## rtn3 (Reticulon-3) in Xenopus tropicalis

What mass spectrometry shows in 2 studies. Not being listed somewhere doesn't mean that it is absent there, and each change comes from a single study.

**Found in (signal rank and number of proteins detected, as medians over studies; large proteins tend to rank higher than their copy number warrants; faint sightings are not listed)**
  embryo; #630 of 1900 (1 study)
  toe tip; #760 of 2300 (1 study)
  toe tip with claw; #950 of 2100 (1 study)
  back skin; #1200 of 2100 (1 study)

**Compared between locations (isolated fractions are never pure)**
  clawless outer toe tips vs back skin — Xenopus tropicalis — 3.2× higher (n=3)